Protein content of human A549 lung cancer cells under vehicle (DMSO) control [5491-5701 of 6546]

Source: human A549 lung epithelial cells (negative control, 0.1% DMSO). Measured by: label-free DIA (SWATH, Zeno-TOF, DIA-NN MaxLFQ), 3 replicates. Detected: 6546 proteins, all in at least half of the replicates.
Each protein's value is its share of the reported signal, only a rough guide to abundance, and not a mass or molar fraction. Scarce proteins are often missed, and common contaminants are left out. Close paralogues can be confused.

5491. Cytochrome c oxidase assembly protein COX16 homolog, mitochondrial (COX16) [11 ppm]
5492. Tripartite motif-containing protein 59 (TRIM59) [11 ppm]
5493. Peroxisomal coenzyme A diphosphatase NUDT7 (NUDT7) [11 ppm]
5494. Arginine-glutamic acid dipeptide repeats protein (RERE) [11 ppm]
5495. Islet cell autoantigen 1 (ICA1) [11 ppm]
5496. Protein furry homolog-like (FRYL) [11 ppm]
5497. Ankyrin repeat domain-containing protein 16 (ANKRD16) [11 ppm]
5498. Ubiquitin-protein ligase E3B (UBE3B) [11 ppm]
5499. Protein argonaute-3 (AGO3) [11 ppm]
5500. Zinc finger FYVE domain-containing protein 21 (ZFYVE21) [11 ppm]
5501. Pleckstrin homology-like domain family A member 3 (PHLDA3) [11 ppm]
5502. E3 ubiquitin-protein ligase RNF170 (RNF170) [11 ppm]
5503. Sodium-coupled neutral amino acid transporter 7 (SLC38A7) [11 ppm]
5504. Transforming growth factor-beta receptor-associated protein 1 (TGFBRAP1) [11 ppm]
5505. CUE domain-containing protein 2 (CUEDC2) [11 ppm]
5506. Snurportin-1 (SNUPN) [11 ppm]
5507. FAST kinase domain-containing protein 1, mitochondrial (FASTKD1) [11 ppm]
5508. Secretion-regulating guanine nucleotide exchange factor (SERGEF) [11 ppm]
5509. WD repeat domain-containing protein 83 (WDR83) [11 ppm]
5510. Transmembrane protein 9B (TMEM9B) [11 ppm]
5511. Solute carrier family 66 member 3 (SLC66A3) [11 ppm]
5512. Deoxyribonuclease TATDN3 (TATDN3) [11 ppm]
5513. Activating transcription factor 7-interacting protein 1 (ATF7IP) [11 ppm]
5514. Histone-lysine N-methyltransferase NSD3 (NSD3) [11 ppm]
5515. Collagen alpha-1(IV) chain (COL4A1) [11 ppm]
5516. (Lyso)-N-acylphosphatidylethanolamine lipase (ABHD4) [11 ppm]
5517. Casein kinase I isoform gamma-2 (CSNK1G2) [11 ppm]
5518. Transmembrane protein 164 (TMEM164) [11 ppm]
5519. 2-oxoglutarate and iron-dependent oxygenase domain-containing protein 3 (OGFOD3) [11 ppm]
5520. Outer kinetochore KNL1 complex subunit ZWINT (ZWINT) [11 ppm]
5521. RELT-like protein 1 (RELL1) [11 ppm]
5522. Serine/threonine-protein kinase 32C (STK32C) [11 ppm]
5523. CUE domain-containing protein 1 (CUEDC1) [11 ppm]
5524. Katanin p80 WD40 repeat-containing subunit B1 (KATNB1) [11 ppm]
5525. Amyloid beta precursor protein binding family B member 1 (APBB1) [11 ppm]
5526. Magnesium transporter NIPA1 (NIPA1) [10 ppm]
5527. Gamma-glutamylaminecyclotransferase (GGACT) [10 ppm]
5528. Cyclin-L1 (CCNL1) [10 ppm]
5529. Eukaryotic translation initiation factor 4E type 3 (EIF4E3) [10 ppm]
5530. Prostaglandin reductase 3 (PTGR3) [10 ppm]
5531. Ubiquitin-like protein ISG15 (ISG15) [10 ppm]
5532. Immunoglobulin superfamily member 8 (IGSF8) [10 ppm]
5533. Ran-binding protein 9 (RANBP9) [10 ppm]
5534. Transcription elongation factor SPT4 (SUPT4H1) [10 ppm]
5535. Carboxypeptidase Q (CPQ) [10 ppm]
5536. DNA repair protein RAD51 homolog 3 (RAD51C) [10 ppm]
5537. Segment polarity protein dishevelled homolog DVL-2 (DVL2) [10 ppm]
5538. HMG box transcription factor BBX (BBX) [10 ppm]
5539. Zinc finger CCHC domain-containing protein 17 (ZCCHC17) [10 ppm]
5540. Urokinase plasminogen activator surface receptor (PLAUR) [10 ppm]
5541. Phospholipid hydroperoxide glutathione peroxidase GPX4 (GPX4) [10 ppm]
5542. PHD finger-like domain-containing protein 5A (PHF5A) [10 ppm]
5543. Carboxy-terminal domain RNA polymerase II polypeptide A small phosphatase 1 (CTDSP1) [10 ppm]
5544. Ribosome assembly protein METTL17, mitochondrial (METTL17) [10 ppm]
5545. Zinc finger SWIM domain-containing protein 8 (ZSWIM8) [10 ppm]
5546. Cap-specific mRNA (nucleoside-2'-O-)-methyltransferase 2 (CMTR2) [10 ppm]
5547. Receptor-binding cancer antigen expressed on SiSo cells (EBAG9) [10 ppm]
5548. Gamma-interferon-inducible protein 16 (IFI16) [10 ppm]
5549. Prolyl 3-hydroxylase 2 (P3H2) [10 ppm]
5550. EGF-like repeat and discoidin I-like domain-containing protein 3 (EDIL3) [10 ppm]
5551. Gamma-interferon-inducible lysosomal thiol reductase (IFI30) [10 ppm]
5552. HSPB1-associated protein 1 (HSPBAP1) [10 ppm]
5553. Dedicator of cytokinesis protein 6 (DOCK6) [10 ppm]
5554. Protein FAN (NSMAF) [10 ppm]
5555. Synaptotagmin-like protein 4 (SYTL4) [10 ppm]
5556. E3 ubiquitin-protein ligase RNF25 (RNF25) [10 ppm]
5557. Zinc finger protein 800 (ZNF800) [10 ppm]
5558. Disks large-associated protein 4 (DLGAP4) [10 ppm]
5559. Ubiquitin carboxyl-terminal hydrolase 33 (USP33) [10 ppm]
5560. FERM domain-containing protein 4A (FRMD4A) [10 ppm]
5561. NFX1-type zinc finger-containing protein 1 (ZNFX1) [10 ppm]
5562. RING-box protein 2 (RNF7) [10 ppm]
5563. Protein phosphatase 1 regulatory subunit 16A (PPP1R16A) [10 ppm]
5564. Elongator complex protein 4 (ELP4) [10 ppm]
5565. Probable N-acetyltransferase 14 (NAT14) [10 ppm]
5566. TBC1 domain family member 1 (TBC1D1) [10 ppm]
5567. Flap endonuclease GEN homolog 1 (GEN1) [10 ppm]
5568. Volume-regulated anion channel subunit LRRC8E (LRRC8E) [10 ppm]
5569. Fidgetin-like protein 1 (FIGNL1) [10 ppm]
5570. Myotubularin-related protein 10 (MTMR10) [10 ppm]
5571. WD repeat-containing protein 54 (WDR54) [10 ppm]
5572. tRNA-uridine aminocarboxypropyltransferase 1 (DTWD1) [10 ppm]
5573. Transcription factor Dp-1 (TFDP1) [10 ppm]
5574. Tetratricopeptide repeat protein 39C (TTC39C) [10 ppm]
5575. Transmembrane protein 120B (TMEM120B) [10 ppm]
5576. Transmembrane protein 35B (TMEM35B) [10 ppm]
5577. Probable fibrosin-1 (FBRS) [10 ppm]
5578. 8-oxo-dGDP phosphatase NUDT18 (NUDT18) [10 ppm]
5579. RING finger protein 141 (RNF141) [10 ppm]
5580. Sperm-associated antigen 5 (SPAG5) [10 ppm]
5581. Arf-GAP with GTPase, ANK repeat and PH domain-containing protein 1 (AGAP1) [10 ppm]
5582. Abnormal spindle-like microcephaly-associated protein (ASPM) [10 ppm]
5583. Rab-like protein 2A (RABL2A/RABL2B) [10 ppm]
5584. Ankyrin repeat domain-containing protein SOWAHC (SOWAHC) [10 ppm]
5585. Patatin-like phospholipase domain-containing protein 4 (PNPLA4) [10 ppm]
5586. Lysophosphatidic acid phosphatase type 6 (ACP6) [10 ppm]
5587. PHD finger protein 23 (PHF23) [10 ppm]
5588. Prenylcysteine oxidase 1-like (PCYOX1L) [10 ppm]
5589. Organic solute transporter subunit beta (SLC51B) [10 ppm]
5590. Puratrophin-1 (PLEKHG4) [10 ppm]
5591. Protein capicua homolog (CIC) [10 ppm]
5592. Sphingosine kinase 2 (SPHK2) [10 ppm]
5593. 2-Hydroxyacid oxidase 1 (HAO1) [10 ppm]
5594. Oxysterol-binding protein-related protein 10 (OSBPL10) [10 ppm]
5595. E3 ubiquitin-protein ligase SH3RF1 (SH3RF1) [10 ppm]
5596. Proteasome assembly chaperone 4 (PSMG4) [10 ppm]
5597. CBP80/20-dependent translation initiation factor (CTIF) [10 ppm]
5598. Nucleolar protein 4 (NOL4) [10 ppm]
5599. Breast cancer metastasis-suppressor 1-like protein (BRMS1L) [10 ppm]
5600. Adenylate cyclase type 9 (ADCY9) [10 ppm]
5601. DENN domain-containing protein 3 (DENND3) [10 ppm]
5602. ATP-dependent DNA helicase Q5 (RECQL5) [10 ppm]
5603. Mucin-5AC (MUC5AC) [10 ppm]
5604. Retinoic acid-induced protein 1 (RAI1) [10 ppm]
5605. Zinc finger protein 185 (ZNF185) [10 ppm]
5606. Synaptotagmin-like protein 2 (SYTL2) [10 ppm]
5607. Ankyrin-1 (ANK1) [9.9 ppm]
5608. Signal peptidase complex catalytic subunit SEC11C (SEC11C) [9.9 ppm]
5609. Phosphatidylglycerophosphatase and protein-tyrosine phosphatase 1 (PTPMT1) [9.9 ppm]
5610. Mitochondrial nicotinamide adenine dinucleotide transporter SLC25A52 (SLC25A52/SLC25A51) [9.9 ppm]
5611. Uncharacterized aarF domain-containing protein kinase 5 (ADCK5) [9.9 ppm]
5612. Glutathione hydrolase 7 (GGT7) [9.9 ppm]
5613. UDP-glucose:glycoprotein glucosyltransferase 2 (UGGT2) [9.9 ppm]
5614. PAX-interacting protein 1 (PAXIP1) [9.9 ppm]
5615. Decapping and exoribonuclease protein (DXO) [9.9 ppm]
5616. Glia-derived nexin (SERPINE2) [9.9 ppm]
5617. Enhancer of rudimentary homolog (ERH) [9.9 ppm]
5618. AN1-type zinc finger protein 6 (ZFAND6) [9.9 ppm]
5619. Bis(5'-adenosyl)-triphosphatase (FHIT) [9.8 ppm]
5620. Putative ribosome-binding factor A, mitochondrial (RBFA) [9.8 ppm]
5621. ETS domain-containing transcription factor ERF (ERF) [9.8 ppm]
5622. Seizure 6-like protein 2 (SEZ6L2) [9.8 ppm]
5623. Nuclear distribution protein nudE homolog 1 (NDE1) [9.8 ppm]
5624. Suppressor of fused homolog (SUFU) [9.8 ppm]
5625. Regulator of G-protein signaling 19 (RGS19) [9.8 ppm]
5626. Microprocessor complex subunit DGCR8 (DGCR8) [9.8 ppm]
5627. Phospholipase A and acyltransferase 3 (PLAAT3) [9.8 ppm]
5628. AF4/FMR2 family member 4 (AFF4) [9.8 ppm]
5629. tRNA N(3)-cytidine methyltransferase METTL2B (METTL2B) [9.8 ppm]
5630. Protein LTV1 homolog (LTV1) [9.8 ppm]
5631. Phosphatidylinositol 4,5-bisphosphate 3-kinase catalytic subunit alpha isoform (PIK3CA) [9.8 ppm]
5632. NF-X1-type zinc finger protein NFXL1 (NFXL1) [9.8 ppm]
5633. NADH-cytochrome b5 reductase 2 (CYB5R2) [9.7 ppm]
5634. NEDD4-binding protein 1 (N4BP1) [9.7 ppm]
5635. Little elongation complex subunit 2 (ICE2) [9.7 ppm]
5636. Tetratricopeptide repeat protein 39A (TTC39A) [9.7 ppm]
5637. Cullin-7 (CUL7) [9.7 ppm]
5638. Bromodomain-containing protein 7 (BRD7) [9.7 ppm]
5639. Selenocysteine insertion sequence-binding protein 2-like (SECISBP2L) [9.7 ppm]
5640. Urokinase-type plasminogen activator (PLAU) [9.7 ppm]
5641. Protein phosphatase 1H (PPM1H) [9.7 ppm]
5642. Pseudouridylate synthase PUS7L (PUS7L) [9.7 ppm]
5643. Rab-3A-interacting protein (RAB3IP) [9.7 ppm]
5644. Zinc finger protein 768 (ZNF768) [9.7 ppm]
5645. Kelch-like protein 9 (KLHL9) [9.7 ppm]
5646. Thioredoxin, mitochondrial (TXN2) [9.7 ppm]
5647. Kelch domain-containing protein 7A (KLHDC7A) [9.6 ppm]
5648. Ectopic P granules protein 5 homolog (EPG5) [9.6 ppm]
5649. Ribonuclease H1 (RNASEH1) [9.6 ppm]
5650. Phosphatidylcholine transfer protein (PCTP) [9.6 ppm]
5651. Up-regulator of cell proliferation (URGCP) [9.6 ppm]
5652. Pentatricopeptide repeat-containing protein 2, mitochondrial (PTCD2) [9.6 ppm]
5653. Centromere protein I (CENPI) [9.6 ppm]
5654. Serine/threonine-protein kinase VRK3 (VRK3) [9.6 ppm]
5655. Protein arginine N-methyltransferase 7 (PRMT7) [9.6 ppm]
5656. Bis(5'-adenosyl)-triphosphatase ENPP4 (ENPP4) [9.6 ppm]
5657. Calcium and integrin-binding protein 1 (CIB1) [9.6 ppm]
5658. D-glucuronyl C5-epimerase (GLCE) [9.6 ppm]
5659. Uncharacterized protein FAM241A (FAM241A) [9.6 ppm]
5660. Glycogenin-2 (GYG2) [9.6 ppm]
5661. PAX3- and PAX7-binding protein 1 (PAXBP1) [9.6 ppm]
5662. Nuclear receptor subfamily 4immunitygroup A member 1 (NR4A1) [9.6 ppm]
5663. Striatin-interacting protein 2 (STRIP2) [9.5 ppm]
5664. Tetratricopeptide repeat protein 39B (TTC39B) [9.5 ppm]
5665. TNFAIP3-interacting protein 1 (TNIP1) [9.5 ppm]
5666. POZ-, AT hook-, and zinc finger-containing protein 1 (PATZ1) [9.5 ppm]
5667. R-spondin-3 (RSPO3) [9.5 ppm]
5668. Tonsoku-like protein (TONSL) [9.5 ppm]
5669. DnaJ homolog subfamily B member 2 (DNAJB2) [9.5 ppm]
5670. MAP kinase-activating death domain protein (MADD) [9.5 ppm]
5671. Protein archease (ZBTB8OS) [9.5 ppm]
5672. Calmodulin-regulated spectrin-associated protein 1 (CAMSAP1) [9.5 ppm]
5673. SH2B adapter protein 1 (SH2B1) [9.5 ppm]
5674. NAD-dependent protein deacetylase sirtuin-2 (SIRT2) [9.5 ppm]
5675. HMG domain-containing protein 4 (HMGXB4) [9.5 ppm]
5676. Neuferricin (CYB5D2) [9.4 ppm]
5677. Uncharacterized protein C3orf38 (C3orf38) [9.4 ppm]
5678. Condensin-2 complex subunit G2 (NCAPG2) [9.4 ppm]
5679. Rho family-interacting cell polarization regulator 1 (RIPOR1) [9.4 ppm]
5680. Transcription factor E2F4 (E2F4) [9.4 ppm]
5681. Autophagy-related protein 101 (ATG101) [9.4 ppm]
5682. Coiled-coil domain-containing protein 186 (CCDC186) [9.4 ppm]
5683. E3 ubiquitin-protein ligase RNF19A (RNF19A) [9.4 ppm]
5684. Electrogenic sodium bicarbonate cotransporter 1 (SLC4A4) [9.4 ppm]
5685. tRNA-specific adenosine deaminase 1 (ADAT1) [9.4 ppm]
5686. Stearoyl-CoA desaturase 5 (SCD5) [9.4 ppm]
5687. Serine/threonine-protein kinase LMTK2 (LMTK2) [9.4 ppm]
5688. Coiled-coil domain-containing protein 43 (CCDC43) [9.3 ppm]
5689. GATOR1 complex protein NPRL3 (NPRL3) [9.3 ppm]
5690. Growth factor receptor-bound protein 10 (GRB10) [9.3 ppm]
5691. LINE-1 retrotransposable element ORF1 protein (L1RE1) [9.3 ppm]
5692. Phosphatidylinositol 3,4,5-trisphosphate 3-phosphatase and dual-specificity protein phosphatase PTEN (PTEN) [9.3 ppm]
5693. Protein-associating with the carboxyl-terminal domain of ezrin (SCYL3) [9.3 ppm]
5694. Xyloside xylosyltransferase 1 (XXYLT1) [9.3 ppm]
5695. Zinc finger and BTB domain-containing protein 38 (ZBTB38) [9.3 ppm]
5696. Protein lifeguard 3 (TMBIM1) [9.3 ppm]
5697. G patch domain-containing protein 4 (GPATCH4) [9.3 ppm]
5698. Dipeptidyl peptidase 4 (DPP4) [9.3 ppm]
5699. Transforming growth factor beta-1-induced transcript 1 protein (TGFB1I1) [9.3 ppm]
5700. Phagosome assembly factor 1 (PHAF1) [9.3 ppm]
5701. 5'-AMP-activated protein kinase subunit beta-2 (PRKAB2) [9.3 ppm]